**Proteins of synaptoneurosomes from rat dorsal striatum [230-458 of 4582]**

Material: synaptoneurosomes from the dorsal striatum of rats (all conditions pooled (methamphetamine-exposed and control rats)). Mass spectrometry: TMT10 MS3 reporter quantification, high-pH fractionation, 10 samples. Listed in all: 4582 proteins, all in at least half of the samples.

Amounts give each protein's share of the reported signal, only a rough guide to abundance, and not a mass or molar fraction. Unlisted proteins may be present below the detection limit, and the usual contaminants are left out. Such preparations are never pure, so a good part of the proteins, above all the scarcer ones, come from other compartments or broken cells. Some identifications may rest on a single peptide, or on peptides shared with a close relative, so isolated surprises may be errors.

- Hspa5 [0.078%, annotated in: endoplasmic reticulum and melanosome]
- Got1 [0.078%, annotated in: cytoplasm]
- Ndufv1 [0.078%]
- Fh [0.078%, annotated in: mitochondrion and cytoplasm]
- Itpr1 [0.077%, annotated in: endoplasmic reticulum and cytoplasmic vesicle]
- Grm5 [0.077%, annotated in: cell membrane]
- Mt-co2 [0.077%, annotated in: mitochondrion]
- Gria2 [0.077%, annotated in: cell membrane and postsynaptic cell membrane]
- Acat1 [0.077%, annotated in: mitochondrion]
- Iqsec1 [0.077%, annotated in: cytoplasm and nucleus]
- Uba1 [0.076%, annotated in: cytoplasm and mitochondrion]
- Ank3 [0.076%, annotated in: cytoplasm and cytoskeleton]
- Acly [0.076%, annotated in: cytoplasm and cytosol]
- Cstb [0.075%, annotated in: cytoplasm]
- Atp6v1h [0.075%]
- Dpysl5 [0.075%, annotated in: cytoplasm]
- Ppfia3 [0.074%, annotated in: cytoplasm and cytoplasmic vesicle]
- Prkcb [0.074%, annotated in: cytoplasm and nucleus]
- Prkar2a [0.074%, annotated in: cytoplasm and cell membrane]
- Pitpna [0.074%, annotated in: cytoplasm and nucleus]
- Tmod2 [0.074%, annotated in: cytoplasm and cytoskeleton]
- Vdac3 [0.073%, annotated in: mitochondrion and membrane]
- Me3 [0.073%]
- Cox7b [0.073%, annotated in: mitochondrion]
- Homer1 [0.073%, annotated in: cytoplasm and postsynaptic density]
- Unc13a [0.073%, annotated in: cytoplasm and cell membrane]
- Prkcg [0.073%, annotated in: cytoplasm and perinuclear region]
- Nefm [0.073%, annotated in: cytoplasm and cytoskeleton]
- Psat1 [0.072%]
- Hadha [0.072%, annotated in: mitochondrion]
- Cst3 [0.072%, annotated in: secreted]
- Uqcrb [0.072%]
- Uchl1 [0.072%, annotated in: cytoplasm and endoplasmic reticulum]
- Nipsnap2 [0.072%]
- Ctnna2 [0.071%]
- Ctnnb1 [0.071%, annotated in: cytoplasm and nucleus]
- Septin3 [0.071%, annotated in: cytoplasm and cytoskeleton]
- Arf3 [0.071%, annotated in: Golgi and cytoplasm]
- Opcml [0.071%, annotated in: cell membrane]
- Gstm1 [0.071%, annotated in: cytoplasm]
- Cd47 [0.071%, annotated in: cell membrane]
- Clta [0.071%, annotated in: cytoplasmic vesicle membrane and membrane]
- Gng7 [0.07%, annotated in: cell membrane]
- Prkacb [0.07%, annotated in: cytoplasm and cell membrane]
- Rab11b [0.07%, annotated in: recycling endosome membrane and cytoplasmic vesicle]
- Cox6a1 [0.07%, annotated in: mitochondrion]
- Maoa [0.07%, annotated in: mitochondrion]
- Nfasc [0.07%, annotated in: cell membrane]
- Ppp3r1 [0.07%, annotated in: cytoplasm and cytosol]
- Omg [0.07%]
- Syngap1 [0.069%, annotated in: membrane and synapse]
- Atp6v1c1 [0.069%, annotated in: cytoplasmic vesicle and secretory vesicle]
- Oxct1 [0.069%, annotated in: mitochondrion]
- Sh3glb2 [0.069%, annotated in: cytoplasm]
- Add1 [0.069%, annotated in: cytoplasm and cytoskeleton]
- Sncb [0.069%, annotated in: cytoplasm]
- Rps9 [0.068%, annotated in: cytoplasm and nucleus]
- Pin1 [0.068%]
- Usp5 [0.068%]
- Napa [0.068%, annotated in: cell membrane]
- Th [0.068%, annotated in: cytoplasm and perinuclear region]
- Atp5if1 [0.068%, annotated in: mitochondrion]
- Pdhx [0.067%]
- Myh9 [0.067%, annotated in: cytoplasm and cytoskeleton]
- Sv2a [0.067%, annotated in: presynapse and cytoplasmic vesicle]
- Cct8 [0.067%]
- Negr1 [0.067%, annotated in: cell membrane]
- Napg [0.067%]
- Crym [0.067%, annotated in: cytoplasm]
- Tubb2b [0.066%, annotated in: cytoplasm and cytoskeleton]
- Actn2 [0.066%]
- Tpm3 [0.066%, annotated in: cytoplasm and cytoskeleton]
- Serpinh1 [0.066%, annotated in: endoplasmic reticulum]
- Atl1 [0.065%, annotated in: endoplasmic reticulum and Golgi]
- Tmem30a [0.065%, annotated in: membrane and Golgi]
- ENSRNOG00000063840 [0.065%]
- Acot13 [0.065%]
- Hspa12a [0.065%]
- Oxr1 [0.065%, annotated in: mitochondrion]
- Prdx1 [0.065%, annotated in: cytoplasm]
- Eef2 [0.064%, annotated in: cytoplasm and nucleus]
- Ndrg2 [0.064%, annotated in: cytoplasm and perinuclear region]
- Marcksl1 [0.064%, annotated in: cytoplasm and cytoskeleton]
- Adcy5 [0.064%, annotated in: cell membrane and cell projection]
- Tubb6 [0.064%]
- ENSRNOG00000069456 [0.064%]
- Cyfip2 [0.063%]
- Stmn1 [0.063%, annotated in: cytoplasm and cytoskeleton]
- Asrgl1 [0.063%, annotated in: cytoplasm]
- Pi4ka [0.062%, annotated in: cytoplasm and cell membrane]
- Kras [0.062%, annotated in: cell membrane and endomembrane system]
- Tagln3 [0.062%]
- Glul [0.062%, annotated in: cytoplasm and cytosol]
- Kif5c [0.062%, annotated in: cytoplasm and cytoskeleton]
- Atp2b3 [0.062%, annotated in: cell membrane and presynaptic cell membrane]
- Lrp1 [0.061%, annotated in: cell membrane and membrane]
- Sirt2 [0.061%, annotated in: nucleus and cytoplasm]
- Dstn [0.061%]
- Iars2 [0.061%]
- Hpca [0.061%, annotated in: cytoplasm and cytosol]
- Pc [0.061%, annotated in: mitochondrion]
- Hint1 [0.061%, annotated in: cytoplasm and nucleus]
- Ndufs3 [0.061%]
- Myo18a [0.061%, annotated in: Golgi and cytoplasm]
- Slc25a5 [0.061%, annotated in: mitochondrion and membrane]
- Acad9 [0.061%, annotated in: mitochondrion]
- Aldh9a1 [0.06%, annotated in: cytoplasm and cytosol]
- Sdhb [0.06%, annotated in: mitochondrion]
- Clip2 [0.06%, annotated in: cytoplasm and cytoskeleton]
- Flot1 [0.06%, annotated in: cell membrane and endosome]
- P4hb [0.059%, annotated in: endoplasmic reticulum and melanosome]
- Anxa6 [0.059%, annotated in: cytoplasm and melanosome]
- Rap1b [0.059%, annotated in: cell membrane and cytoplasm]
- Actn4 [0.059%, annotated in: nucleus and cytoplasm]
- Ak1 [0.059%, annotated in: cytoplasm]
- Gpr158 [0.059%, annotated in: cell membrane and postsynaptic cell membrane]
- Letm1 [0.058%, annotated in: mitochondrion]
- Mpp2 [0.058%, annotated in: cell projection and dendrite]
- Gad2 [0.058%, annotated in: cytoplasm and cytosol]
- Slc12a2 [0.058%]
- Ube2n [0.058%]
- Rock2 [0.058%, annotated in: cytoplasm and cell membrane]
- Pfn1 [0.058%, annotated in: cytoplasm and cytoskeleton]
- Aldoc [0.058%]
- Pcmt1 [0.058%, annotated in: cytoplasm and cytosol]
- Gnaz [0.057%, annotated in: membrane]
- Cd9 [0.057%, annotated in: cell membrane and membrane]
- Tcp1 [0.057%, annotated in: cytoplasm and cytosol]
- Ngef [0.057%, annotated in: cytoplasm and membrane]
- Rph3a [0.057%, annotated in: cytoplasmic vesicle and secretory vesicle]
- Hsp90b1 [0.057%, annotated in: endoplasmic reticulum and sarcoplasmic reticulum lumen]
- Reep5 [0.057%, annotated in: endoplasmic reticulum and sarcoplasmic reticulum membrane]
- Anks1b [0.057%, annotated in: cytoplasm and nucleus]
- Scrn1 [0.056%, annotated in: cytoplasm]
- Vps29 [0.056%, annotated in: cytoplasm and membrane]
- Chmp1a [0.056%]
- Septin11 [0.056%, annotated in: cytoplasm and cytoskeleton]
- Cldn11 [0.056%, annotated in: cell junction and tight junction]
- Slc6a11 [0.055%, annotated in: cell membrane]
- Rhoa [0.055%, annotated in: cell membrane and cytoplasm]
- Cpe [0.055%, annotated in: cytoplasmic vesicle and secretory vesicle]
- Vapa [0.055%, annotated in: endoplasmic reticulum and cell membrane]
- Lasp1 [0.055%, annotated in: cytoplasm and cell cortex]
- Cpne5 [0.055%]
- Camkv [0.054%, annotated in: cell membrane and cytoplasmic vesicle membrane]
- Pkia [0.054%]
- Ahcyl1 [0.054%, annotated in: endoplasmic reticulum and cytoplasm]
- Etfb [0.054%, annotated in: mitochondrion]
- Bcap31 [0.053%]
- Nnt [0.053%]
- Clasp2 [0.053%, annotated in: cytoplasm and cytoskeleton]
- Nme2 [0.053%, annotated in: cytoplasm and cell projection]
- Pals2 [0.053%]
- Afg3l2 [0.053%]
- Scn2a [0.053%, annotated in: cell membrane]
- Wdr1 [0.053%, annotated in: cytoplasm and cytoskeleton]
- Nt5dc3 [0.053%]
- Dbn1 [0.053%, annotated in: cytoplasm and cell projection]
- Sec22b [0.052%, annotated in: endoplasmic reticulum and Golgi]
- Pdia3 [0.052%, annotated in: endoplasmic reticulum and melanosome]
- Ywhah [0.051%, annotated in: cytoplasm]
- Pfkm [0.051%, annotated in: cytoplasm]
- Efhd2 [0.051%, annotated in: membrane raft]
- Slc17a7 [0.051%, annotated in: cytoplasmic vesicle and secretory vesicle]
- Ncdn [0.051%, annotated in: cytoplasm and cytosol]
- Brk1 [0.051%]
- Qdpr [0.051%]
- Actr3b [0.051%]
- Gpd2 [0.05%, annotated in: mitochondrion]
- Phyhip [0.05%]
- Gnal [0.05%, annotated in: cell membrane]
- LOC100360413 [0.05%]
- Svip [0.05%, annotated in: membrane and smooth endoplasmic reticulum membrane]
- Arl8b [0.05%, annotated in: late endosome membrane and lysosome]
- Septin9 [0.049%, annotated in: cytoplasm and cytoskeleton]
- Acsl6 [0.049%, annotated in: mitochondrion and peroxisome]
- Ndufb3 [0.049%]
- Dnajc11 [0.049%]
- Lin7a [0.049%, annotated in: cell membrane and basolateral cell membrane]
- Lonp1 [0.049%, annotated in: mitochondrion]
- Gng5 [0.049%, annotated in: cell membrane]
- Trap1 [0.049%, annotated in: mitochondrion]
- Atp8a1 [0.049%]
- Slc3a2 [0.049%, annotated in: apical cell membrane and cell membrane]
- Cyc1 [0.049%]
- Cd81 [0.049%, annotated in: cell membrane and basolateral cell membrane]
- Idh3g [0.049%, annotated in: mitochondrion]
- Actr3 [0.048%, annotated in: cytoplasm and cytoskeleton]
- Alg2 [0.048%]
- Cadps [0.048%, annotated in: synapse and cytoplasmic vesicle]
- Nrxn1 [0.048%, annotated in: presynaptic cell membrane]
- Pde1b [0.048%, annotated in: cytoplasm and cytosol]
- Pak1 [0.048%, annotated in: cytoplasm and cell junction]
- Nme1 [0.048%, annotated in: cytoplasm and nucleus]
- Dst [0.048%]
- Arpc3 [0.048%]
- Dlg3 [0.048%]
- Uchl3 [0.048%, annotated in: cytoplasm]
- Cacfd1 [0.048%, annotated in: cell membrane and cytoplasmic vesicle]
- Pebp1 [0.048%, annotated in: cytoplasm and membrane]
- Rab14 [0.048%, annotated in: recycling endosome and early endosome membrane]
- Cdc37 [0.048%, annotated in: cytoplasm]
- Tardbp [0.048%]
- Uqcrfs1 [0.048%, annotated in: mitochondrion]
- Septin6 [0.048%]
- Gpm6b [0.048%, annotated in: membrane and cell membrane]
- Iscu [0.047%]
- Cttn [0.047%, annotated in: cytoplasm and cytoskeleton]
- Atp2b4 [0.047%, annotated in: cell membrane and cell projection]
- Aldh6a1 [0.047%, annotated in: mitochondrion]
- Eef1a2 [0.047%, annotated in: endoplasmic reticulum]
- Vamp2 [0.047%, annotated in: cytoplasmic vesicle and secretory vesicle]
- Psma5 [0.047%, annotated in: cytoplasm and nucleus]
- Wdr7 [0.047%]
- Gm56451 [0.047%]
- Ran [0.047%, annotated in: nucleus and cytoplasm]
- Prdx6 [0.047%, annotated in: cytoplasm and lysosome]
- Cct7 [0.047%]
- Hip1r [0.047%]
- Rap2b [0.046%, annotated in: recycling endosome membrane]
- Rufy3 [0.046%, annotated in: cytoplasm and endomembrane system]
- Phgdh [0.046%]
- Ppp1r9a [0.046%, annotated in: cytoplasm and cytoskeleton]
- Grm2 [0.046%, annotated in: cell membrane and synapse]
- Bcl2l13 [0.046%]
- Psd3 [0.046%]
- Grpel1 [0.046%, annotated in: mitochondrion]
- Skp1 [0.046%]
- Slc6a17 [0.046%, annotated in: cytoplasmic vesicle and secretory vesicle]